Sus scrofa STK38, STK38 HGNC Symbol [F1RY93]

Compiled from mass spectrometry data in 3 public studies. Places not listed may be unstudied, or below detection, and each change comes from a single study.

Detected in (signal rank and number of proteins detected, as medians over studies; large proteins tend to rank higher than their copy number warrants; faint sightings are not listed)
* peripheral blood mononuclear cells	#1300 of 2800 (1 study)
* granulosa cells	#2700 of 4300 (1 study)
* lung	#3400 of 6100 (1 study)